## rpsE (Small ribosomal subunit protein uS5) in Staphylococcus aureus

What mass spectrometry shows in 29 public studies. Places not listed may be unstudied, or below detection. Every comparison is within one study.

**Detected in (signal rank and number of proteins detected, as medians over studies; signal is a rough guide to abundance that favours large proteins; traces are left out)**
cultured cells; #32 of 1300 (22 studies, middle half 12 to 66)

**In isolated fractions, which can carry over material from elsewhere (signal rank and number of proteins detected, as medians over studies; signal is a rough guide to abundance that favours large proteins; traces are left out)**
cultured cells, cell surface; #24 of 560 (3 studies, 5 to 46)
cultured cells, cytoplasm; #28 of 730 (1 study)
cultured cells, culture medium; #98 of 590 (3 studies, 45 to 120)
cultured cells, insoluble fraction; #130 of 600 (1 study)

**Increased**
Staphylococcus aureus USA300 JE2 strains grown in Mueller-Hinton broth; monensin-resistant mutant 2 vs susceptible parent strain: 1.3× (n=2)
Staphylococcus aureus USA300 JE2 strains grown in Mueller-Hinton broth; monensin-resistant mutant 4 vs susceptible parent strain: 1.5× (n=2)

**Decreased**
ciprofloxacin-resistant Staphylococcus aureus (strain NCTC 8325 background); A549 cell infection environment vs TSB medium: 1.7× (n=3)
secreted proteins from Staphylococcus aureus USA300 LAC cultures grown in TSB; 6 h vs 3 h of growth: 2.1× (n=4)
secreted proteins from Staphylococcus aureus USA300 LAC cultures grown in TSB; 16 h vs 3 h of growth: 1.9× (n=4)
culture supernatant (secretome) of methicillin-resistant Staphylococcus aureus MRSA-1369 grown in chemically defined medium; SS1045B (0.5 uM, 18 h) vs DMSO vehicle: 1.5× (n=3)
Staphylococcus aureus USA300 JE2 cultures in BHI broth; cefazolin (16 µg/mL) vs untreated: 1.9× (n=3)